# Phosphosite changes in human HepG2 liver cancer cells after brief serum stimulation [1-194 of 1164]

HepG2 is a human liver cancer cell line that keeps many hepatocyte functions. Cells were serum-starved for four hours and then stimulated with 10% fetal bovine serum for 10 minutes, or left unstimulated. They were lysed in boiling SDS, and phosphopeptides were enriched on Ti-IMAC beads and quantified label-free by data-independent acquisition.

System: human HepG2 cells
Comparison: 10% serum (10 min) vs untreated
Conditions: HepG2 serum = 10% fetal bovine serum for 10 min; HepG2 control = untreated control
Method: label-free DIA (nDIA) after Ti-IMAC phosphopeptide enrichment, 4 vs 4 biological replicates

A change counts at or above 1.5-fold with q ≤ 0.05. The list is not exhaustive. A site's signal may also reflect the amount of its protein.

Of 22959 phosphorylation sites compared, 799 were higher and 365 lower in “HepG2 serum” than in “HepG2 control”.

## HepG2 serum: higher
GGA2 S400 ADP-ribosylation factor-binding protein GGA2 [Q9UJY4]  1100×, 4/4 agree, q=3e-06
LMO7 S991 LIM domain only protein 7 [Q8WWI1]  550×, 4/4 agree, q=0.003
PNPLA6 S362 Patatin-like phospholipase domain-containing protein 6 [Q8IY17]  530×, 4/4 agree, q=0.001
CIC S1333 Protein capicua homolog [Q96RK0]  450×, 4/4 agree, q=0.0006
HECTD1 S1384 E3 ubiquitin-protein ligase HECTD1 [Q9ULT8]  280×, 4/4 agree, q=0.05
FCHSD2 S664 F-BAR and double SH3 domains protein 2 [O94868]  260×, 4/4 agree, q=0.0003
ARID1A S232 AT-rich interactive domain-containing protein 1A [O14497]  240×, 4/4 agree, q=0.002
PJA1 S387 E3 ubiquitin-protein ligase Praja-1 [Q8NG27]  240×, 4/4 agree, q=0.003
ATF6 S94 Cyclic AMP-dependent transcription factor ATF-6 alpha [P18850]  240×, 4/4 agree, q=0.002
ZNF219 T257 Zinc finger protein 219 [Q9P2Y4]  220×, 4/4 agree, q=0.003
NACA S1018 Nascent polypeptide-associated complex subunit alpha, muscle-specific form [E9PAV3]  210×, 4/4 agree, q=0.003
BCLAF1 S243 Bcl-2-associated transcription factor 1 [Q9NYF8]  190×, 4/4 agree, q=6e-05
SF3B1 S349 Splicing factor 3B subunit 1 [O75533]  180×, 4/4 agree, q=0.0007
EPRS1 S883 Bifunctional glutamate/proline--tRNA ligase [P07814]  180×, 4/4 agree, q=0.003
PARD3 S1337 Partitioning defective 3 homolog [Q8TEW0]  180×, 4/4 agree, q=0.001
PITPNM2 S400 Membrane-associated phosphatidylinositol transfer protein 2 [Q9BZ72]  170×, 4/4 agree, q=0.0006
SH3PXD2A S819 SH3 and PX domain-containing protein 2A [Q5TCZ1]  160×, 4/4 agree, q=0.04
AJM1 T431 Apical junction component 1 homolog [C9J069]  150×, 4/4 agree, q=1e-05
TPR S1660 Nucleoprotein TPR [P12270]  140×, 4/4 agree, q=0.02
UTRN S1866 Utrophin [P46939]  140×, 4/4 agree, q=0.001
ANKS1A S541 Ankyrin repeat and SAM domain-containing protein 1A [Q92625]  140×, 4/4 agree, q=0.004
IRS1 T309 Insulin receptor substrate 1 [P35568]  130×, 4/4 agree, q=0.008
ZFYVE26 S1275 Zinc finger FYVE domain-containing protein 26 [Q68DK2]  130×, 4/4 agree, q=0.03
MDC1 S504 Mediator of DNA damage checkpoint protein 1 [Q14676]  120×, 4/4 agree, q=4e-05
PRDM2 S742 PR domain zinc finger protein 2 [Q13029]  120×, 4/4 agree, q=0.002
MYO1E S1009 Unconventional myosin-Ie [Q12965]  120×, 4/4 agree, q=0.0001
CAMSAP3 S585 Calmodulin-regulated spectrin-associated protein 3 [Q9P1Y5]  110×, 4/4 agree, q=0.0008
AKT2 S474 RAC-beta serine/threonine-protein kinase [P31751]  110×, 4/4 agree, q=0.01
NACA S1342 Nascent polypeptide-associated complex subunit alpha, muscle-specific form [E9PAV3]  110×, 4/4 agree, q=0.001
ARHGAP29 S1019 Rho GTPase-activating protein 29 [Q52LW3]  100×, 4/4 agree, q=0.002
MAST3 S711 Microtubule-associated serine/threonine-protein kinase 3 [O60307]  100×, 4/4 agree, q=0.003
GAB1 Y659 GRB2-associated-binding protein 1 [Q13480]  98×, 4/4 agree, q=0.0006
PAK2 S19 Serine/threonine-protein kinase PAK 2 [Q13177]  97×, 4/4 agree, q=0.01
TNS1 S503 Tensin-1 [Q9HBL0]  93×, 4/4 agree, q=0.004
GTPBP1 S8 GTP-binding protein 1 [O00178]  92×, 4/4 agree, q=0.02
ABL2 S71 Tyrosine-protein kinase ABL2 [P42684]  90×, 4/4 agree, q=0.03
SEC24C S888 Protein transport protein Sec24C [P53992]  88×, 4/4 agree, q=0.0002
SNX2 S117 Sorting nexin-2 [O60749]  87×, 4/4 agree, q=0.002
TTYH3 S500 Protein tweety homolog 3 [Q9C0H2]  84×, 4/4 agree, q=0.02
MTSS2 S322 Protein MTSS 2 [Q765P7]  78×, 4/4 agree, q=0.0001
SIPA1L1 S161 Signal-induced proliferation-associated 1-like protein 1 [O43166]  74×, 4/4 agree, q=0.03
CHD1L T629 Chromodomain-helicase-DNA-binding protein 1-like [Q86WJ1]  74×, 4/4 agree, q=0.01
NUP214 S1272 Nuclear pore complex protein Nup214 [P35658]  70×, 4/4 agree, q=0.001
USP24 S1372 Ubiquitin carboxyl-terminal hydrolase 24 [Q9UPU5]  69×, 4/4 agree, q=0.01
DCP1A S364 mRNA-decapping enzyme 1A [Q9NPI6]  67×, 4/4 agree, q=0.04
MICALL1 S309 MICAL-like protein 1 [Q8N3F8]  67×, 4/4 agree, q=0.04
MTSS2 S580 Protein MTSS 2 [Q765P7]  67×, 4/4 agree, q=0.009
SIPA1L3 S1382 Signal-induced proliferation-associated 1-like protein 3 [O60292]  63×, 4/4 agree, q=0.005
AKT1 S473 RAC-alpha serine/threonine-protein kinase [P31749]  61×, 4/4 agree, q=0.0004
ZNF318 S692 Zinc finger protein 318 [Q5VUA4]  58×, 4/4 agree, q=0.03
KRT8 Y437 Keratin, type II cytoskeletal 8 [P05787]  57×, 4/4 agree, q=8e-05
OTUD4 S349 OTU domain-containing protein 4 [Q01804]  56×, 4/4 agree, q=0.007
CCDC85C T269 Coiled-coil domain-containing protein 85C [A6NKD9]  56×, 4/4 agree, q=0.007
EPB41L2 S529 Band 4.1-like protein 2 [O43491]  55×, 4/4 agree, q=0.004
PNPLA6 S372 Patatin-like phospholipase domain-containing protein 6 [Q8IY17]  54×, 4/4 agree, q=0.004
YKT6 S172 Synaptobrevin homolog YKT6 [O15498]  54×, 4/4 agree, q=0.02
ARHGAP35 S1070 Rho GTPase-activating protein 35 [Q9NRY4]  50×, 4/4 agree, q=0.02
TTF1 S41 Transcription termination factor 1 [Q15361]  50×, 4/4 agree, q=0.03
INPPL1 Y986 Phosphatidylinositol 3,4,5-trisphosphate 5-phosphatase 2 [O15357]  50×, 4/4 agree, q=1e-05
KIAA1958 S195 Uncharacterized protein KIAA1958 [Q8N8K9]  49×, 4/4 agree, q=0.003
CLCC1 S509 Chloride channel CLIC-like protein 1 [Q96S66]  46×, 4/4 agree, q=0.01
RACK1 T96 Small ribosomal subunit protein RACK1 [P63244]  46×, 4/4 agree, q=0.001
RB1 T778 Retinoblastoma-associated protein [P06400]  46×, 4/4 agree, q=0.003
PHLDB1 S51 Pleckstrin homology-like domain family B member 1 [Q86UU1]  44×, 4/4 agree, q=0.004
SH3RF1 S323 E3 ubiquitin-protein ligase SH3RF1 [Q7Z6J0]  43×, 4/4 agree, q=0.004
BRAF T753 Serine/threonine-protein kinase B-raf [P15056]  43×, 4/4 agree, q=0.02
CCDC85C Y270 Coiled-coil domain-containing protein 85C [A6NKD9]  42×, 4/4 agree, q=0.0005
CDC23 S576 Cell division cycle protein 23 homolog [Q9UJX2]  42×, 4/4 agree, q=0.05
PPP1R13L S71 RelA-associated inhibitor [Q8WUF5]  41×, 4/4 agree, q=0.009
GPN1 T308 GPN-loop GTPase 1 [Q9HCN4]  39×, 4/4 agree, q=0.02
PHF2 T541 Lysine-specific demethylase PHF2 [O75151]  39×, 4/4 agree, q=0.004
GAB2 Y476 GRB2-associated-binding protein 2 [Q9UQC2]  39×, 4/4 agree, q=0.001
ZNF217 S974 Zinc finger protein 217 [O75362]  39×, 4/4 agree, q=0.0001
PHB2 T288 Prohibitin-2 [Q99623]  38×, 4/4 agree, q=0.01
NGEF S16 Ephexin-1 [Q8N5V2]  38×, 4/4 agree, q=0.001
PLEKHA1 S380 Pleckstrin homology domain-containing family A member 1 [Q9HB21]  36×, 4/4 agree, q=0.01
RNF149 Y229 E3 ubiquitin-protein ligase RNF149 [Q8NC42]  35×, 4/4 agree, q=0.04
INCENP S72 Inner centromere protein [Q9NQS7]  35×, 4/4 agree, q=0.01
ARHGEF17 S461 Rho guanine nucleotide exchange factor 17 [Q96PE2]  35×, 4/4 agree, q=0.02
CTTN S113 Src substrate cortactin [Q14247]  34×, 4/4 agree, q=0.004
DIDO1 T1035 Death-inducer obliterator 1 [Q9BTC0]  32×, 4/4 agree, q=0.03
ITGB1 S785 Integrin beta-1 [P05556]  32×, 4/4 agree, q=0.009
RAI14 S290 Ankycorbin [Q9P0K7]  32×, 4/4 agree, q=0.003
GGA2 S177 ADP-ribosylation factor-binding protein GGA2 [Q9UJY4]  29×, 4/4 agree, q=0.0006
TNRC6A S1869 Trinucleotide repeat-containing gene 6A protein [Q8NDV7]  29×, 4/4 agree, q=0.04
PHLDB2 S117 Pleckstrin homology-like domain family B member 2 [Q86SQ0]  29×, 4/4 agree, q=0.01
PDZD8 S957 PDZ domain-containing protein 8 [Q8NEN9]  29×, 4/4 agree, q=0.01
MAML2 T489 Mastermind-like protein 2 [Q8IZL2]  28×, 4/4 agree, q=0.008
DGKD S693 Diacylglycerol kinase delta [Q16760]  27×, 4/4 agree, q=0.02
DENND4A S1281 C-myc promoter-binding protein [Q7Z401]  27×, 4/4 agree, q=0.0002
MTDH S494 Protein LYRIC [Q86UE4]  27×, 4/4 agree, q=0.05
CEP170 S879 Centrosomal protein of 170 kDa [Q5SW79]  27×, 4/4 agree, q=0.03
GAB1 Y259 GRB2-associated-binding protein 1 [Q13480]  27×, 4/4 agree, q=0.0001
CTC1 T714 CST complex subunit CTC1 [Q2NKJ3]  26×, 4/4 agree, q=0.002
KIF23 Y881 Kinesin-like protein KIF23 [Q02241]  26×, 4/4 agree, q=0.02
PLEKHO2 S278 Pleckstrin homology domain-containing family O member 2 [Q8TD55]  26×, 4/4 agree, q=0.003
CD2AP Y361 CD2-associated protein [Q9Y5K6]  26×, 4/4 agree, q=0.0005

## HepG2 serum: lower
CCDC85C S179 Coiled-coil domain-containing protein 85C [A6NKD9]  1100×, 4/4 agree, q=1e-05
PCYT1A S319 Choline-phosphate cytidylyltransferase A [P49585]  490×, 4/4 agree, q=0.001
PCYT1A S323 Choline-phosphate cytidylyltransferase A [P49585]  440×, 4/4 agree, q=0.002
SRRM2 T384 Serine/arginine repetitive matrix protein 2 [Q9UQ35]  400×, 4/4 agree, q=0.0006
ITPR1 T1766 Inositol 1,4,5-trisphosphate-gated calcium channel ITPR1 [Q14643]  390×, 4/4 agree, q=0.002
RRP15 S8 RRP15-like protein [Q9Y3B9]  350×, 4/4 agree, q=0.0001
KANSL3 S876 KAT8 regulatory NSL complex subunit 3 [Q9P2N6]  260×, 4/4 agree, q=0.003
CIC S2318 Protein capicua homolog [Q96RK0]  230×, 4/4 agree, q=0.0009
BCL9 S288 B-cell CLL/lymphoma 9 protein [O00512]  220×, 4/4 agree, q=0.001
GTPBP4 S558 GTP-binding protein 4 [Q9BZE4]  210×, 4/4 agree, q=0.001
PACC1 S52 Proton-activated chloride channel [Q9H813]  210×, 4/4 agree, q=0.007
SEC16A S589 Protein transport protein Sec16A [O15027]  190×, 4/4 agree, q=0.005
CREB1 S256 Cyclic AMP-responsive element-binding protein 1 [P16220]  160×, 4/4 agree, q=0.003
PPP1R9A S187 Neurabin-1 [Q9ULJ8]  150×, 4/4 agree, q=0.01
RPS3A S236 Small ribosomal subunit protein eS1 [P61247]  150×, 4/4 agree, q=0.003
MAP4K4 S677 Mitogen-activated protein kinase kinase kinase kinase 4 [O95819]  130×, 4/4 agree, q=0.001
HDAC4 S620 Histone deacetylase 4 [P56524]  120×, 4/4 agree, q=0.001
ATRX S1992 Transcriptional regulator ATRX [P46100]  120×, 4/4 agree, q=0.003
RRAGC S2 Ras-related GTP-binding protein C [Q9HB90]  120×, 4/4 agree, q=0.0003
SRCIN1 S875 SRC kinase signaling inhibitor 1 [Q9C0H9]  120×, 4/4 agree, q=0.03
LEMD2 T24 LEM domain-containing protein 2 [Q8NC56]  120×, 4/4 agree, q=0.006
DPYSL2 S522 Dihydropyrimidinase-related protein 2 [Q16555]  110×, 4/4 agree, q=0.02
DNMBP S1379 Dynamin-binding protein [Q6XZF7]  100×, 4/4 agree, q=0.002
RNF214 S530 RING finger protein 214 [Q8ND24]  90×, 4/4 agree, q=0.002
CHCHD6 S42 MICOS complex subunit MIC25 [Q9BRQ6]  89×, 4/4 agree, q=0.0008
SCAMP2 S305 Secretory carrier-associated membrane protein 2 [O15127]  88×, 4/4 agree, q=0.002
ARHGEF17 S1330 Rho guanine nucleotide exchange factor 17 [Q96PE2]  86×, 4/4 agree, q=0.001
AGPS S158 Alkyldihydroxyacetonephosphate synthase, peroxisomal [O00116]  85×, 4/4 agree, q=0.03
ATG2B S1579 Autophagy-related protein 2 homolog B [Q96BY7]  82×, 4/4 agree, q=0.01
PRKDC S3821 DNA-dependent protein kinase catalytic subunit [P78527]  81×, 4/4 agree, q=0.001
MEF2A T415 Myocyte-specific enhancer factor 2A [Q02078]  81×, 4/4 agree, q=0.005
VPS13D S1707 Intermembrane lipid transfer protein VPS13D [Q5THJ4]  81×, 4/4 agree, q=0.008
CIT S1971 Citron Rho-interacting kinase [O14578]  77×, 4/4 agree, q=0.02
TNIP1 S284 TNFAIP3-interacting protein 1 [Q15025]  77×, 4/4 agree, q=0.01
NUMB S240 Protein numb homolog [P49757]  76×, 4/4 agree, q=0.0005
OPTN S526 Optineurin [Q96CV9]  68×, 4/4 agree, q=0.005
ASH1L S1748 Histone-lysine N-methyltransferase ASH1L [Q9NR48]  68×, 4/4 agree, q=0.0002
RSL1D1 T415 Ribosomal L1 domain-containing protein 1 [O76021]  68×, 4/4 agree, q=0.01
LLGL1 S414 Lethal(2) giant larvae protein homolog 1 [Q15334]  66×, 4/4 agree, q=0.009
GAB2 S405 GRB2-associated-binding protein 2 [Q9UQC2]  57×, 4/4 agree, q=0.02
MAGI1 T764 Membrane-associated guanylate kinase, WW and PDZ domain-containing protein 1 [Q96QZ7]  57×, 4/4 agree, q=0.002
RAB11FIP1 S232 Rab11 family-interacting protein 1 [Q6WKZ4]  56×, 4/4 agree, q=0.004
NUP210 S1848 Nuclear pore membrane glycoprotein 210 [Q8TEM1]  53×, 4/4 agree, q=0.002
CYP1A1 S144 Cytochrome P450 1A1 [P04798]  53×, 4/4 agree, q=0.04
ITPR2 S942 Inositol 1,4,5-trisphosphate-gated calcium channel ITPR2 [Q14571]  51×, 4/4 agree, q=0.001
MYPOP S219 Myb-related transcription factor, partner of profilin [Q86VE0]  51×, 4/4 agree, q=0.002
PPM1G S325 Protein phosphatase 1G [O15355]  51×, 4/4 agree, q=0.007
MAP3K2 S349 Mitogen-activated protein kinase kinase kinase 2 [Q9Y2U5]  48×, 4/4 agree, q=0.002
TMPO S444 Lamina-associated polypeptide 2, isoform alpha [P42166]  47×, 4/4 agree, q=4e-05
GAB2 T225 GRB2-associated-binding protein 2 [Q9UQC2]  45×, 4/4 agree, q=0.005
CARHSP1 S147 Calcium-regulated heat-stable protein 1 [Q9Y2V2]  45×, 4/4 agree, q=0.01
PACSIN2 S336 Protein kinase C and casein kinase substrate in neurons protein 2 [Q9UNF0]  44×, 4/4 agree, q=0.006
YAP1 T141 Transcriptional coactivator YAP1 [P46937]  44×, 4/4 agree, q=0.004
CAMSAP3 Y484 Calmodulin-regulated spectrin-associated protein 3 [Q9P1Y5]  42×, 4/4 agree, q=0.02
IGF2BP2 T309 Insulin-like growth factor 2 mRNA-binding protein 2 [Q9Y6M1]  42×, 4/4 agree, q=0.01
YTHDC2 S1221 3'-5' RNA helicase YTHDC2 [Q9H6S0]  39×, 4/4 agree, q=0.001
NUP214 S1087 Nuclear pore complex protein Nup214 [P35658]  39×, 4/4 agree, q=0.002
CXADR Y294 Coxsackievirus and adenovirus receptor [P78310]  39×, 4/4 agree, q=0.03
MMGT1 S120 ER membrane protein complex subunit 5 [Q8N4V1]  39×, 4/4 agree, q=0.04
HSP90B1 S674 Endoplasmin [P14625]  38×, 4/4 agree, q=0.04
TP53BP1 S105 TP53-binding protein 1 [Q12888]  37×, 4/4 agree, q=0.04
CAMSAP1 T1146 Calmodulin-regulated spectrin-associated protein 1 [Q5T5Y3]  37×, 4/4 agree, q=0.04
SRSF1 S205 Serine/arginine-rich splicing factor 1 [Q07955]  37×, 4/4 agree, q=0.002
PLEC S4622 Plectin [Q15149]  35×, 4/4 agree, q=0.0002
MAST3 S134 Microtubule-associated serine/threonine-protein kinase 3 [O60307]  35×, 4/4 agree, q=6e-05
AKNA S1436 Microtubule organization protein AKNA [Q7Z591]  35×, 4/4 agree, q=0.02
MAP1B T2034 Microtubule-associated protein 1B [P46821]  34×, 4/4 agree, q=0.0003
TNIP1 S79 TNFAIP3-interacting protein 1 [Q15025]  33×, 4/4 agree, q=0.001
SOX13 S98 Transcription factor SOX-13 [Q9UN79]  32×, 4/4 agree, q=0.04
TTC28 S2104 Tetratricopeptide repeat protein 28 [Q96AY4]  30×, 4/4 agree, q=0.04
SAFB2 S787 Scaffold attachment factor B2 [Q14151]  30×, 4/4 agree, q=0.03
FSAF1 S279 40S small subunit processome assembly factor 1 [Q8NDD1]  29×, 4/4 agree, q=0.009
MIDN S207 Midnolin [Q504T8]  29×, 4/4 agree, q=0.002
PGK1 S415 Phosphoglycerate kinase 1 [P00558]  29×, 4/4 agree, q=0.04
TP53BP1 T205 TP53-binding protein 1 [Q12888]  27×, 4/4 agree, q=0.0005
COX11 S24 Cytochrome c oxidase assembly protein COX11, mitochondrial [Q9Y6N1]  26×, 4/4 agree, q=0.004
DICER1 S1016 Endoribonuclease Dicer [Q9UPY3]  26×, 4/4 agree, q=0.03
DNTTIP2 S481 Deoxynucleotidyltransferase terminal-interacting protein 2 [Q5QJE6]  25×, 4/4 agree, q=0.001
DPYSL2 S518 Dihydropyrimidinase-related protein 2 [Q16555]  25×, 4/4 agree, q=0.008
RBM33 Y835 RNA-binding protein 33 [Q96EV2]  25×, 4/4 agree, q=0.02
CCDC97 S221 Coiled-coil domain-containing protein 97 [Q96F63]  25×, 4/4 agree, q=0.007
PSME1 S31 Proteasome activator complex subunit 1 [Q06323]  24×, 4/4 agree, q=0.01
SDC1 S287 Syndecan-1 [P18827]  24×, 4/4 agree, q=0.004
MYO9B S1323 Unconventional myosin-IXb [Q13459]  24×, 4/4 agree, q=0.0002
PCYT2 T146 Ethanolamine-phosphate cytidylyltransferase [Q99447]  24×, 4/4 agree, q=0.002
MACO1 S650 Macoilin [Q8N5G2]  22×, 4/4 agree, q=0.05
CTDSPL2 T86 CTD small phosphatase-like protein 2 [Q05D32]  22×, 4/4 agree, q=0.006
NKAP S7 NF-kappa-B-activating protein [Q8N5F7]  22×, 4/4 agree, q=0.02
HYOU1 T590 Hypoxia up-regulated protein 1 [Q9Y4L1]  21×, 4/4 agree, q=0.02
TULP3 S9 Tubby-related protein 3 [O75386]  21×, 4/4 agree, q=0.04
MAP3K3 S147 Mitogen-activated protein kinase kinase kinase 3 [Q99759]  21×, 4/4 agree, q=0.02
GAB2 Y452 GRB2-associated-binding protein 2 [Q9UQC2]  20×, 4/4 agree, q=0.003
CLASP1 S649 CLIP-associating protein 1 [Q7Z460]  19×, 4/4 agree, q=0.04
LEO1 S630 RNA polymerase-associated protein LEO1 [Q8WVC0]  19×, 4/4 agree, q=0.05
FBXO46 Y290 F-box only protein 46 [Q6PJ61]  19×, 4/4 agree, q=0.02
IRS1 S413 Insulin receptor substrate 1 [P35568]  19×, 4/4 agree, q=0.04
IQSEC1 S198 IQ motif and SEC7 domain-containing protein 1 [Q6DN90]  18×, 4/4 agree, q=0.003

AKT2 S474 rises; this is the hydrophobic-motif site that mTORC2 phosphorylates during AKT activation. IRS1 T309 rises as well, while two neighbouring sites on the phospholipid-synthesis enzyme PCYT1A, S319 and S323, fall. The largest folds come from sites detected in essentially one condition, so their magnitude reflects the detection limit.